CG1440-RC CG1440, isoform A, Drosophila melanogaster [Q9W3F6]

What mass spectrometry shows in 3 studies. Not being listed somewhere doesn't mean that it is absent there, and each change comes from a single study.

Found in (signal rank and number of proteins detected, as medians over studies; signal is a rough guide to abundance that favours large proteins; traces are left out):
- head: no. 550 of 5300 (1 study)
- S2R+ cells: no. 580 of 4200 (1 study)

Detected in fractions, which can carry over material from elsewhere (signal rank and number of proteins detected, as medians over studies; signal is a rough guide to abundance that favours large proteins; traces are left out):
- L2-4 cells, cytoplasm: no. 610 of 3300 (1 study)
- L2-4 cells, membranes: no. 1200 of 3900 (1 study)